Protein content of immortalized mouse neural crest NCU10K cells treated with control siRNA (rows 1–399 of 3594)

NCU10K is an immortalized mouse neural crest cell line. Neural crest cells are a transient, multipotent embryonic population that gives rise to craniofacial skeleton and peripheral nervous system components. Here the cells were grown in light-isotope SILAC medium and transfected with a low-GC non-targeting control siRNA for 48 hours. They serve as the reference for a study of the ubiquitin ligase NEDD4, and whole-cell urea lysates were analysed before any ubiquitin-remnant enrichment.

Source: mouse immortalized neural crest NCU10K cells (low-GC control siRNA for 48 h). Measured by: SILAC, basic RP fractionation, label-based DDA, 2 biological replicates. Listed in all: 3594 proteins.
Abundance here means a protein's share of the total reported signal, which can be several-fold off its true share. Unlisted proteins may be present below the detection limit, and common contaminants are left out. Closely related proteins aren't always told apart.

- Vim [P20152]: 50000 ppm
- Actg1 [P63260]: 41000 ppm
- Nme2 [Q01768]: 32000 ppm
- Pkm [P52480]: 19000 ppm
- Ahnak [E9Q616]: 17000 ppm
- Hspa8 [P63017]: 15000 ppm
- Hsp90ab1 [P11499]: 13000 ppm
- Ppia [P17742]: 12000 ppm
- Eef1a1 [P10126]: 12000 ppm
- Tuba1a/Tuba3a/Tuba8 [P68369]: 11000 ppm
- Eno1 [P17182]: 11000 ppm
- Plec [Q9QXS1]: 11000 ppm
- Gapdh [P16858]: 11000 ppm
- Myh9 [Q8VDD5]: 11000 ppm
- Tubb4b [P68372]: 8100 ppm
- Serpinh1 [P19324]: 7600 ppm
- Lmna [P48678]: 7600 ppm
- Anxa2 [P07356]: 7500 ppm
- Eef2 [P58252]: 7200 ppm
- Pgk1 [P09411]: 7100 ppm
- Hspd1 [P63038]: 7100 ppm
- Actn4 [P57780]: 6800 ppm
- Atp5f1b [P56480]: 6200 ppm
- Lgals1 [P16045]: 5800 ppm
- Hist1h2bp/H2bc7/H2bc14/… [Q8CGP2]: 5300 ppm
- Anxa6 [F8WIT2]: 5200 ppm
- S100a4 [P07091]: 5200 ppm
- Ldha [P06151]: 5200 ppm
- Flna [Q8BTM8]: 5100 ppm
- Cfl1 [P18760]: 4900 ppm
- Mdh2 [P08249]: 4600 ppm
- Atp5f1a [Q03265]: 4300 ppm
- Actc1/Acta1/Acta2/… [P68033]: 4300 ppm
- Ncl [P09405]: 4200 ppm
- Anxa1 [P10107]: 4200 ppm
- Hspa5 [P20029]: 4100 ppm
- Ywhae [P62259]: 4100 ppm
- Pdia3 [P27773]: 4000 ppm
- Vcp [Q01853]: 3900 ppm
- Mif [P34884]: 3800 ppm
- Cryab [P23927]: 3800 ppm
- Anxa5 [P48036]: 3600 ppm
- Tagln2 [Q9WVA4]: 3500 ppm
- P4hb [P09103]: 3400 ppm
- Hsp90b1 [P08113]: 3400 ppm
- Eif4a1 [P60843]: 3300 ppm
- Tubb5 [P99024]: 3200 ppm
- Npm1 [Q61937]: 3100 ppm
- Hsp90aa1 [P07901]: 2900 ppm
- Fabp5 [Q05816]: 2900 ppm
- Cyb5r3 [Q9DCN2]: 2800 ppm
- Fasn [P19096]: 2800 ppm
- Cltc [Q68FD5]: 2800 ppm
- Prdx1 [P35700]: 2700 ppm
- Slc25a4 [P48962]: 2700 ppm
- H4c1 [P62806]: 2700 ppm
- Nes [Q6P5H2]: 2600 ppm
- Ywhaz [P63101]: 2600 ppm
- Hspa4 [Q61316]: 2600 ppm
- Hnrnpa2b1 [O88569]: 2500 ppm
- Calm1 [Q3UKW2]: 2500 ppm
- Dync1h1 [Q9JHU4]: 2400 ppm
- Hspa9 [P38647]: 2400 ppm
- Myl6 [Q60605]: 2400 ppm
- Calr [P14211]: 2400 ppm
- Aldoa [P05064]: 2300 ppm
- Arhgdia [Q99PT1]: 2300 ppm
- Nop10 [Q9CQS2]: 2300 ppm
- Msn [P26041]: 2200 ppm
- Pdia6 [Q922R8]: 2200 ppm
- Rack1 [P68040]: 2200 ppm
- Tln1 [P26039]: 2200 ppm
- Iqgap1 [Q9JKF1]: 2200 ppm
- H2az1/H2az2 [P0C0S6]: 2100 ppm
- Rpsa [P14206]: 2100 ppm
- Cct3 [P80318]: 2100 ppm
- Uba1 [Q02053]: 2100 ppm
- Sptan1 [P16546]: 2100 ppm
- Cct2 [P80314]: 2100 ppm
- Tpi1 [P17751]: 2100 ppm
- Eef1g [Q9D8N0]: 2100 ppm
- Hnrnpu [Q8VEK3]: 2000 ppm
- Flnb [Q80X90]: 2000 ppm
- Pfn1 [P62962]: 2000 ppm
- Ddx5 [Q61656]: 2000 ppm
- Myl12a [Q6ZWQ9]: 2000 ppm
- Cct8 [P42932]: 2000 ppm
- Mthfd1l [Q3V3R1]: 1900 ppm
- Hnrnpk [P61979]: 1900 ppm
- Psap [Q61207]: 1800 ppm
- Slc25a5 [P51881]: 1800 ppm
- Pgam1 [Q9DBJ1]: 1800 ppm
- Hnrnph1 [O35737]: 1800 ppm
- Aco2 [Q99KI0]: 1800 ppm
- Shmt2 [Q9CZN7]: 1800 ppm
- Syncrip [Q7TMK9]: 1700 ppm
- Cct5 [P80316]: 1700 ppm
- Ran [P62827]: 1700 ppm
- Eef1d [P57776]: 1700 ppm
- Tpm3 [P21107]: 1700 ppm
- Stip1 [Q60864]: 1600 ppm
- Pebp1 [P70296]: 1600 ppm
- Pabpc1 [P29341]: 1600 ppm
- Sptbn1 [Q62261]: 1600 ppm
- Sod1 [P08228]: 1600 ppm
- Capg [P24452]: 1600 ppm
- Rps3 [P62908]: 1500 ppm
- Tcp1 [P11983]: 1500 ppm
- Txn [P10639]: 1500 ppm
- Hnrnpa1 [P49312]: 1500 ppm
- Dpysl2 [O08553]: 1500 ppm
- Gstp1/Gstp2 [P19157]: 1500 ppm
- Rpl4 [Q9D8E6]: 1500 ppm
- Got2 [P05202]: 1500 ppm
- Phgdh [Q61753]: 1500 ppm
- Eif5a [P63242]: 1500 ppm
- Vdac1 [Q60932]: 1500 ppm
- Taldo1 [Q93092]: 1400 ppm
- Ganab [Q8BHN3]: 1400 ppm
- Cct7 [P80313]: 1400 ppm
- Eef1b [O70251]: 1400 ppm
- Prdx6 [O08709]: 1400 ppm
- Mdh1 [P14152]: 1400 ppm
- Ugdh [O70475]: 1400 ppm
- Hadha [Q8BMS1]: 1400 ppm
- Eprs1 [Q8CGC7]: 1300 ppm
- Rps8 [P62242]: 1300 ppm
- Dbi [P31786]: 1300 ppm
- Prdx2 [Q61171]: 1300 ppm
- Ptbp1 [P17225]: 1300 ppm
- Col6a3 [E9PWQ3]: 1300 ppm
- Cse1l [Q9ERK4]: 1300 ppm
- Pls3 [Q99K51]: 1300 ppm
- Cct4 [P80315]: 1300 ppm
- Gdi2 [Q61598]: 1300 ppm
- Pa2g4 [P50580]: 1300 ppm
- Hnrnpm [Q9D0E1]: 1200 ppm
- Cct6a [P80317]: 1200 ppm
- Wdr1 [O88342]: 1200 ppm
- Rps12 [P63323]: 1200 ppm
- Arf3/Arf1/Arf2 [P61205]: 1200 ppm
- Snd1 [Q78PY7]: 1200 ppm
- Cap1 [P40124]: 1200 ppm
- Rplp2 [P99027]: 1200 ppm
- Gpi [P06745]: 1200 ppm
- Ahcy [P50247]: 1100 ppm
- Rplp0 [P14869]: 1100 ppm
- Pcbp1 [P60335]: 1100 ppm
- Kpnb1 [P70168]: 1100 ppm
- Hnrnpl [Q8R081]: 1100 ppm
- Hnrnpa3 [Q8BG05]: 1100 ppm
- Rpl12 [P35979]: 1100 ppm
- S100a10 [P08207]: 1100 ppm
- Hspe1 [Q64433]: 1100 ppm
- Atic [Q9CWJ9]: 1100 ppm
- Rpl5 [P47962]: 1000 ppm
- Rnh1 [Q91VI7]: 1000 ppm
- Rpl6 [P47911]: 1000 ppm
- Psat1 [Q99K85]: 1000 ppm
- Rps27a/Ubc/Ubb/… [P62983]: 1000 ppm
- Cand1 [Q6ZQ38]: 990 ppm
- Ybx1 [P62960]: 980 ppm
- Ckap4 [Q8BMK4]: 980 ppm
- Aars1 [Q8BGQ7]: 960 ppm
- Atp1a1 [Q8VDN2]: 960 ppm
- Gcn1 [E9PVA8]: 950 ppm
- Ywhaq [P68254]: 950 ppm
- Dhx9 [O70133]: 950 ppm
- Prep [Q9QUR6]: 950 ppm
- Map4 [P27546]: 940 ppm
- Fus [P56959]: 940 ppm
- Pcbp2 [Q61990]: 930 ppm
- Ddx3x/D1Pas1 [Q62167]: 930 ppm
- Oat [P29758]: 930 ppm
- Hdlbp [Q8VDJ3]: 930 ppm
- Ephx1 [Q9D379]: 920 ppm
- Ugp2 [Q91ZJ5]: 900 ppm
- Dars1 [Q922B2]: 900 ppm
- Tubb2a/Tubb2b [Q7TMM9]: 890 ppm
- Ywhag [P61982]: 880 ppm
- Cs [Q9CZU6]: 870 ppm
- Hmgb1 [P63158]: 870 ppm
- G3bp1 [P97855]: 870 ppm
- Hsph1 [Q61699]: 860 ppm
- Aldh2 [P47738]: 840 ppm
- Gart [Q64737]: 840 ppm
- Pgd [Q9DCD0]: 830 ppm
- Tkt [P40142]: 820 ppm
- Hnrnpab [Q99020]: 810 ppm
- Sfpq [Q8VIJ6]: 810 ppm
- Iars1 [Q8BU30]: 800 ppm
- Pacsin2 [Q9WVE8]: 790 ppm
- Idh2 [P54071]: 790 ppm
- Rplp1 [P47955]: 790 ppm
- Itgb1 [P09055]: 790 ppm
- Ppp2r1a [Q76MZ3]: 790 ppm
- Ddx39b [Q9Z1N5]: 780 ppm
- Rps3a [P97351]: 780 ppm
- Vars1 [Q9Z1Q9]: 770 ppm
- Ruvbl2 [Q9WTM5]: 770 ppm
- Myof [Q69ZN7]: 770 ppm
- Rars1 [Q9D0I9]: 770 ppm
- Rtn4 [Q99P72]: 760 ppm
- Gars1 [Q9CZD3]: 760 ppm
- Trim28 [Q62318]: 750 ppm
- Naca [P70670]: 740 ppm
- Eif3a [P23116]: 740 ppm
- Usp5 [P56399]: 730 ppm
- Ppp1ca [P62137]: 730 ppm
- Actr3 [Q99JY9]: 730 ppm
- Hnrnpd [Q60668]: 730 ppm
- Rps21 [Q9CQR2]: 730 ppm
- Slc25a3 [Q8VEM8]: 730 ppm
- Aldh1l2 [Q8K009]: 730 ppm
- Hint1 [P70349]: 720 ppm
- Hadhb [Q99JY0]: 720 ppm
- Canx [P35564]: 720 ppm
- Atp2a2 [O55143]: 720 ppm
- Nap1l1 [P28656]: 720 ppm
- St13 [Q99L47]: 720 ppm
- Prdx4 [O08807]: 710 ppm
- Txndc5 [Q91W90]: 710 ppm
- Tmsb4x [P20065]: 710 ppm
- Rpl7 [P14148]: 690 ppm
- Pcna [P17918]: 690 ppm
- Rpl13 [P47963]: 680 ppm
- Nono [Q99K48]: 680 ppm
- Plod2 [Q9R0B9]: 680 ppm
- Psmd2 [Q8VDM4]: 680 ppm
- Rpl3 [P27659]: 670 ppm
- Eif3b [Q8JZQ9]: 660 ppm
- Hyou1 [Q9JKR6]: 660 ppm
- Septin7 [O55131]: 660 ppm
- Rpn1 [Q91YQ5]: 660 ppm
- Akr1b8 [P45377]: 660 ppm
- Mthfd1 [Q922D8]: 650 ppm
- Psmd1 [Q3TXS7]: 650 ppm
- Acadvl [P50544]: 640 ppm
- Copa [Q8CIE6]: 640 ppm
- Sec31a [Q3UPL0]: 640 ppm
- Ap2b1 [Q9DBG3]: 640 ppm
- Lars1 [Q8BMJ2]: 630 ppm
- Ranbp1 [P34022]: 630 ppm
- Bag3 [Q9JLV1]: 630 ppm
- Dstn [Q9R0P5]: 630 ppm
- Sdha [Q8K2B3]: 620 ppm
- Eif4g1 [Q6NZJ6]: 620 ppm
- Prmt1 [Q9JIF0]: 620 ppm
- Acat1 [Q8QZT1]: 620 ppm
- Glo1 [Q9CPU0]: 620 ppm
- Thop1 [Q8C1A5]: 620 ppm
- Psma7 [Q9Z2U0]: 620 ppm
- Eftud2 [O08810]: 610 ppm
- Ppa1 [Q9D819]: 610 ppm
- Rpl10a [P53026]: 610 ppm
- Ppib [P24369]: 610 ppm
- Tufm [Q8BFR5]: 600 ppm
- Acot7 [Q91V12]: 600 ppm
- Ddb1 [Q3U1J4]: 600 ppm
- Septin9 [Q80UG5]: 600 ppm
- Etfa [Q99LC5]: 600 ppm
- Copb1 [Q9JIF7]: 580 ppm
- Rps4x [P62702]: 580 ppm
- Csrp1 [P97315]: 580 ppm
- Rps6 [P62754]: 580 ppm
- Lrrc59 [Q922Q8]: 580 ppm
- Actr2 [P61161]: 570 ppm
- Tars1 [Q9D0R2]: 570 ppm
- Nars1 [Q8BP47]: 570 ppm
- Rpl7a [P12970]: 570 ppm
- Sars1 [P26638]: 570 ppm
- Ptges3 [Q9R0Q7]: 570 ppm
- Rpl27 [P61358]: 570 ppm
- Srm [Q64674]: 560 ppm
- Mtap [Q9CQ65]: 560 ppm
- Akr1b1 [P45376]: 560 ppm
- Ywhab [Q9CQV8]: 560 ppm
- Kars1 [Q99MN1]: 560 ppm
- C1qbp [O35658]: 560 ppm
- Psma5 [Q9Z2U1]: 560 ppm
- Npepps [Q11011]: 550 ppm
- Cad [B2RQC6]: 550 ppm
- Rps20 [P60867]: 550 ppm
- Ctsd [P18242]: 550 ppm
- Copb2 [O55029]: 550 ppm
- Pfas [Q5SUR0]: 540 ppm
- Kctd12 [Q6WVG3]: 540 ppm
- Mybbp1a [Q7TPV4]: 540 ppm
- Asns [Q61024]: 540 ppm
- Elavl1 [P70372]: 540 ppm
- Sf3b3 [Q921M3]: 540 ppm
- Ipo5 [Q8BKC5]: 540 ppm
- Gsn [P13020]: 530 ppm
- Serbp1 [Q9CY58]: 530 ppm
- Pdlim1 [O70400]: 530 ppm
- Rpl23a [P62751]: 530 ppm
- Col6a1 [Q04857]: 520 ppm
- Psmc2 [P46471]: 520 ppm
- P4ha1 [Q60715]: 520 ppm
- Lap3 [Q9CPY7]: 520 ppm
- Prkcsh [O08795]: 520 ppm
- Rbm3 [O89086]: 520 ppm
- Psma1 [Q9R1P4]: 520 ppm
- Mars1 [Q68FL6]: 520 ppm
- Septin2 [P42208]: 510 ppm
- Calu [O35887]: 510 ppm
- Rps2 [P25444]: 510 ppm
- Tmsb10 [Q6ZWY8]: 510 ppm
- Idh3a [Q9D6R2]: 510 ppm
- Rps5 [P97461]: 510 ppm
- Cdc37 [Q61081]: 510 ppm
- Matr3 [Q8K310]: 510 ppm
- Trap1 [Q9CQN1]: 510 ppm
- Atp6v1a [P50516]: 500 ppm
- Rab1a [P62821]: 500 ppm
- Hspa1b [P17879]: 500 ppm
- Impdh2 [P24547]: 500 ppm
- Srsf1 [Q6PDM2]: 500 ppm
- Rbbp4 [Q60972]: 500 ppm
- Rps14 [P62264]: 500 ppm
- Ipo7 [Q9EPL8]: 500 ppm
- Prpf19 [Q99KP6]: 500 ppm
- Cacybp [Q9CXW3]: 490 ppm
- Eif2s1 [Q6ZWX6]: 490 ppm
- Vdac3 [Q60931]: 490 ppm
- Park7 [Q99LX0]: 490 ppm
- Psmd11 [Q8BG32]: 490 ppm
- Adk [P55264]: 490 ppm
- Rab7a [P51150]: 490 ppm
- Ruvbl1 [P60122]: 490 ppm
- Ppp2ca/Ppp2cb [P63330]: 480 ppm
- Psmd13 [Q9WVJ2]: 480 ppm
- Pafah1b1 [P63005]: 480 ppm
- Rpn2 [Q9DBG6]: 480 ppm
- Dhx15 [O35286]: 480 ppm
- Vcl [Q64727]: 480 ppm
- Mcm6 [P97311]: 480 ppm
- Ap2a1 [P17426]: 480 ppm
- Rpl27a [P14115]: 470 ppm
- Rps9 [Q6ZWN5]: 470 ppm
- Paics [Q9DCL9]: 470 ppm
- Anp32b [Q9EST5]: 470 ppm
- P3h2 [Q8CG71]: 470 ppm
- Psma6 [Q9QUM9]: 470 ppm
- Anxa4 [P97429]: 470 ppm
- Acly [Q91V92]: 470 ppm
- Prpf8 [Q99PV0]: 470 ppm
- Tpp2 [Q64514]: 470 ppm
- Ly6a [P05533]: 470 ppm
- Clic4 [Q9QYB1]: 470 ppm
- Nap1l4 [Q78ZA7]: 460 ppm
- Fh [P97807]: 460 ppm
- Phb2 [O35129]: 460 ppm
- Capn2 [O08529]: 460 ppm
- Mcm3 [P25206]: 460 ppm
- Arpc1b [Q9WV32]: 460 ppm
- Glud1 [P26443]: 460 ppm
- Ppid [Q9CR16]: 460 ppm
- Capzb [P47757]: 460 ppm
- Hk1 [P17710]: 460 ppm
- Psma4 [Q9R1P0]: 460 ppm
- Ahsa1 [Q8BK64]: 450 ppm
- Ogdh [Q60597]: 450 ppm
- Rrbp1 [Q99PL5]: 450 ppm
- Ube2l3 [P68037]: 450 ppm
- S100a11 [P50543]: 450 ppm
- Tubb6 [Q922F4]: 450 ppm
- Serpinb6 [Q60854]: 450 ppm
- Set [Q9EQU5]: 450 ppm
- Rab6a/Rab6b [P35279]: 450 ppm
- Plod1 [Q9R0E2]: 450 ppm
- Tpm4 [Q6IRU2]: 440 ppm
- Nsun2 [Q1HFZ0]: 440 ppm
- Snrnp200 [Q6P4T2]: 440 ppm
- Tomm70 [Q9CZW5]: 440 ppm
- Eif2s3x/Eif2s3y [Q9Z0N1]: 440 ppm
- Uggt1 [Q6P5E4]: 440 ppm
- Map2k1 [P31938]: 430 ppm
- Fubp1 [Q91WJ8]: 430 ppm
- Hnrnpf [Q9Z2X1]: 430 ppm
- Phb1 [P67778]: 430 ppm
- Khsrp [Q3U0V1]: 430 ppm
- Uso1 [Q9Z1Z0]: 430 ppm
- Rps7 [P62082]: 430 ppm
- Dld [O08749]: 420 ppm
- Atp6v1b2 [P62814]: 420 ppm
- Gnai2 [P08752]: 420 ppm
- Fkbp10 [Q61576]: 420 ppm
- Tpt1 [P63028]: 420 ppm
- Etfb [Q9DCW4]: 420 ppm
- Ndufs1 [Q91VD9]: 420 ppm
- Hnrnpc [Q9Z204]: 420 ppm
- Rps25 [P62852]: 420 ppm
- Copg1 [Q9QZE5]: 420 ppm
- Ak1 [Q9R0Y5]: 420 ppm
- Psmd3 [P14685]: 420 ppm
- Mcm7 [Q61881]: 420 ppm
- Atp5po [Q9DB20]: 420 ppm
- Rtcb [Q99LF4]: 410 ppm

Many of the most abundant proteins are cytoskeletal: vimentin and cytoplasmic actin lead, with tubulins, plectin, myosin-9 and filamin-A also prominent. Glycolytic enzymes and chaperones such as HSC70 and HSP90 are also near the top. High vimentin together with galectin-1, S100-A4 and the collagen chaperone serpin H1 fits the mesenchymal, migratory character of neural crest cells.